# MCM2 – DNA replication licensing factor MCM2 in Bos taurus

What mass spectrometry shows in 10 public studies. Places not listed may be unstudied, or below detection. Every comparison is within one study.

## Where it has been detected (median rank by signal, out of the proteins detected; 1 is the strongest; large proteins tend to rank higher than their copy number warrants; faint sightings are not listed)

MDBK cells; no. 320 of 3100 (1 study)
MDBK cells (Bos taurus with Caprine alphaherpesvirus 1); no. 390 of 3100 (1 study)
blastocyst; no. 570 of 2200 (2 studies, 510 to 620)
peripheral blood lymphocytes; no. 700 of 1900 (1 study)
rumen epithelium; no. 1100 of 3000 (1 study)
endometrial epithelial cells; no. 1000 of 1700 (1 study)
8-12 cell embryo; no. 1100 of 1600 (1 study)
granulosa cells; no. 2000 of 4100 (1 study)
testis; no. 2200 of 4400 (1 study)
myoblasts; no. 2500 of 4800 (1 study)

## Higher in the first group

pools of 4 in vivo-developed embryos from Holstein donor cows; blastocyst vs 8-12 cell stage: 8.7× (n=4)
peripheral blood lymphocytes of cows whose calves had bovine neonatal pancytopenia (immune deviant phenotype); pokeweed mitogen (48 h) vs unstimulated, in BNP immune deviant cows: 4.9× (n=2)

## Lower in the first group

primary bovine myoblast lines derived from skeletal muscle and expanded in culture; conventional differentiation medium vs undifferentiated myoblasts in myoblast medium: 2.2× (n=2)